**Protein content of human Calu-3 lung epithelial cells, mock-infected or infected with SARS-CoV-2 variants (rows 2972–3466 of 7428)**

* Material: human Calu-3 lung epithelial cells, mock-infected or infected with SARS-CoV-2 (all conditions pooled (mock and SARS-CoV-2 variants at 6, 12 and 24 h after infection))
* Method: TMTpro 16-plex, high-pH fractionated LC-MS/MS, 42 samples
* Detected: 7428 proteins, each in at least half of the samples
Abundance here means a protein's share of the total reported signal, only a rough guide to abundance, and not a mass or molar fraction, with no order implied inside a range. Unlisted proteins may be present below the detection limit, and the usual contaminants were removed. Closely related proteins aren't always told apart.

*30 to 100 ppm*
* AAMDC
* AAR2
* AASS
* ABRAXAS2
* ACP1
* ACSF3
* ADI1
* AFF4
* AKR7A2
* AKT1
* ALAS1
* ALDH16A1
* ALDOB
* ANAPC1
* ANO6
* ANXA10
* AP1S2
* AP2S1
* APAF1
* ARAP1
* ARHGAP27
* ARHGEF12
* ARHGEF18
* ARHGEF5
* ARK2N
* ARL2
* ASAP1
* ASAP2
* ASCC2
* ASMTL
* ATF1
* ATG9A
* ATM
* ATP5MG
* ATPAF1
* BABAM1
* BCKDHA
* BCL10
* BCL2L13
* BCS1L
* BOLA2
* BRD2
* BRD3
* C1GALT1
* C1GALT1C1
* CASP6
* CBFB
* CBX1
* CCDC186
* CCDC90B
* CCDC91
* CD46
* CD59
* CDC42EP4
* CDCP1
* CDK13
* CDK16
* CDK2
* CDKAL1
* CHD3
* CHM
* CHMP3
* CHMP4A
* CHMP7
* CHST3
* CIRBP
* CISD1
* CLASP2
* CLIP4
* CLPP
* CNPY3
* COASY
* COG5
* COG6
* COPS7A
* COPZ1
* COQ8B
* COQ9
* COX7C
* CPVL
* CRIP2
* CRYBG2
* CSNK1D
* CSTF1
* CTBP2
* CTH
* CUL4A
* CYB5A
* CYB5B
* CYBC1
* CYC1
* CYP20A1
* DAP
* DDX28
* DDX31
* DDX39A
* DDX52
* DECR2
* DENR
* DFFA
* DHRS4
* DHRS7
* DLGAP5
* DNAJC5
* DNPEP
* DOCK1
* DPM1
* DPYD
* DRAP1
* DUSP12
* DUSP3
* ECHDC1
* ECI2
* EIF1
* ELMOD2
* EMC3
* EP400
* EPDR1
* EPHB2
* ERCC4
* ERI1
* ETFDH
* EXOC6
* FABP5
* FAH
* FAM120C
* FAM162A
* FAM83D
* FAM98A
* FAM98B
* FARS2
* FASTKD5
* FBXO22
* FDXR
* FGD6
* FHL2
* FKBP15
* FNTA
* FOXRED1
* FPGT
* FUCA1
* FUCA2
* FXR2
* GALE
* GCDH
* GCLM
* GHDC
* GHITM
* GK
* GLE1
* GMPPB
* GNE
* GNL3L
* GNPAT
* GNPDA2
* GOLPH3L
* GPAT4
* GPATCH8
* GPC4
* GPR107
* GSTM1
* GTF2H1
* GTPBP2
* GUK1
* H1-1
* H1-2
* H6PD
* HDAC6
* HDGFL3
* HEXIM1
* HINT1
* HINT2
* HIP1
* HLA-C
* HMCES
* HMGA2
* HOMER3
* HSD17B7
* IFIT5
* IL1RN
* INPP1
* INTS3
* IPO8
* IRF2BP1
* IRF3
* ISCU
* ISY1
* ITFG1
* JMJD6
* JUNB
* KDM2A
* KIF20A
* KIF21A
* KIF22
* KIFAP3
* KLC3
* KPNA1
* KRI1
* LACTB
* LANCL1
* LAS1L
* LIMS1
* LIPA
* LPCAT1
* LRRC20
* LRWD1
* LSM1
* LSM14A
* LSM6
* LSM7
* LSM8
* LYPLA1
* MAK16
* MAP3K20
* MB21D2
* MED1
* MED15
* MED23
* METAP2
* METTL3
* MFN2
* MGAT1
* MMAB
* MNAT1
* MPI
* MRPL20
* MRPL27
* MRPL4
* MRPL41
* MRPL48
* MRPL50
* MRPS10
* MRPS18B
* MRPS23
* MRPS25
* MRPS28
* MRPS6
* MRRF
* MRTFA
* MSH3
* MTIF2
* MTMR1
* MTUS1
* MTX2
* MYEF2
* MYG1
* MYO5C
* N4BP1
* NADK2
* NAGLU
* NBEAL1
* NCAM1
* NCAPG2
* NCK2
* NDC1
* NDRG3
* NDUFA13
* NDUFA5
* NDUFAF7
* NDUFB10
* NDUFB3
* NDUFC2
* NDUFS4
* NECAP2
* NELFCD
* NGDN
* NHERF2
* NIP7
* NMRAL1
* NOB1
* NOL7
* NOL8
* NOL9
* NPC2
* NUBP1
* NUDT12
* NUF2
* NVL
* OASL
* ODR4
* OGFOD1
* ORC5
* OSGEP
* OTUB2
* P3H1
* PAFAH1B2
* PALM3
* PARP12
* PCBD1
* PCF11
* PCID2
* PCIF1
* PCYT2
* PDCD6
* PDPR
* PDZD11
* PECR
* PEF1
* PFDN4
* PGGT1B
* PHF14
* PICK1
* PIGK
* PIK3CB
* PLCH1
* PLEKHA6
* PLGRKT
* PLSCR1
* PNO1
* POLR2C
* POLR2J
* PON2
* PPIC
* PPIL3
* PPIL4
* PPP1CB
* PPP1R8
* PPP4C
* PPT1
* PRKAB1
* PRKCI
* PROM1
* PRUNE1
* PSMG1
* PSMG2
* PTMA
* PTP4A1
* PTPN14
* PTPRJ
* PTRH2
* PYCARD
* QNG1
* QRICH1
* QSOX1
* RAB12
* RAB27A
* RAB34
* RAB43
* RAB5A
* RABGGTB
* RABL6
* RALB
* RALGAPB
* RANBP6
* RBM15B
* RBM6
* RBMXL1
* RBPMS
* RDH14
* RELA
* REPS1
* RER1
* RGL2
* RINT1
* RMC1
* RMDN3
* RNASET2
* RNPS1
* RPL22
* RPL35
* RPLP1
* RPP30
* RPRD1A
* RPS6KA4
* RRAGC
* RRAS2
* RTF2
* RTN4IP1
* SAAL1
* SAMD4B
* SAP30BP
* SBF1
* SCAF1
* SCAF11
* SCLY
* SERPING1
* SESTD1
* SF3B6
* SH3BGRL3
* SH3BP1
* SHANK2
* SHTN1
* SLC12A4
* SLC25A15
* SLC25A46
* SLC27A1
* SLC38A1
* SLC7A1
* SLC9A7
* SMAD4
* SMC5
* SMC6
* SMG8
* SMNDC1
* SNAP23
* SNRPC
* SNU13
* SNX18
* SNX27
* SNX3
* SNX33
* SPAST
* SPINT1
* SQSTM1
* SRC
* SREK1
* SRGAP1
* SRSF2
* SRSF4
* STAG1
* STARD3
* STAT5B
* STX12
* SUGP1
* SURF4
* SURF6
* TASOR
* TBC1D10B
* TBC1D22A
* TBC1D5
* TBL2
* TBXAS1
* TCEAL4
* TDP2
* TERF2
* TFB2M
* TGOLN2
* THUMPD3
* TIGAR
* TIMM21
* TJP3
* TK1
* TLE3
* TMEM109
* TMEM205
* TMEM245
* TNRC6B
* TOE1
* TOLLIP
* TOM1
* TOMM22
* TP53
* TP53BP2
* TP53RK
* TPM4
* TPMT
* TRAPPC9
* TRIM47
* TRUB1
* TSPO
* TTC27
* TTC38
* TTC4
* TTK
* TUBA1A
* TUBB4A
* TUBGCP2
* TXNRD2
* UBE2Q1
* UBE3A
* UBQLN2
* UEVLD
* UPF3B
* UPP1
* UQCC2
* UQCRQ
* URI1
* UROD
* USP11
* USP34
* USP4
* VAMP8
* VARS2
* VPS33A
* VPS37A
* VPS37B
* VPS52
* VPS8
* VRK2
* WASF2
* WDFY1
* WDR55
* WIPI2
* WWTR1
* XIAP
* YTHDC1
* YTHDF2
* ZC3H13
* ZMAT2
* ZNF148
* ZNF207
* ZNF598
* ZNF609
* ZNG1B
* ZZEF1